Bacteroides thetaiotaomicron BT_1896 – Putative cell surface antigen

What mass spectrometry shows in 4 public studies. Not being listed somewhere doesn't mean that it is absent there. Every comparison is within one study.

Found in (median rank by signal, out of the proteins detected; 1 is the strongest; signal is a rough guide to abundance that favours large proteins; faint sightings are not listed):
cultured cells [no. 1200 of 2200 (1 study)]

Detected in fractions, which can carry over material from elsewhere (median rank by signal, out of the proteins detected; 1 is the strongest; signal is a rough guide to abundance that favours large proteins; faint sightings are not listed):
cultured cells, membranes [no. 40 of 3200 (1 study)]
cultured cells, outer membrane vesicles [no. 25 of 760 (1 study)]

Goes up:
outer membrane vesicles from cultures of Bacteroides thetaiotaomicron VPI-5482 | glucose-6-phosphate dehydrogenase (BT1221) deletion vs wild type | 2.1× (n=5)
whole cells of Bacteroides thetaiotaomicron VPI-5482 | BT1221 (G6PDH) deletion vs wild type | 43× (n=6)
whole cells of Bacteroides thetaiotaomicron VPI-5482 | rokA (glucokinase) deletion vs wild type | 25× (n=5)
whole cells of Bacteroides thetaiotaomicron VPI-5482 | rokA deletion in ppGpp0 background vs ppGpp0 alone | 15× (n=6)

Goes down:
Bacteroides thetaiotaomicron VPI-5482 cultures in minimal medium | egg-white protein vs glucose as sole carbon source | 3.5× (n=3)
Bacteroides thetaiotaomicron VPI-5482 cultures in minimal medium | mucin vs glucose as sole carbon source | 3.4× (n=3)
Bacteroides thetaiotaomicron VPI-5482 cultures in minimal medium | egg-white protein vs yeast protein as sole carbon source | 9.6× (n=4)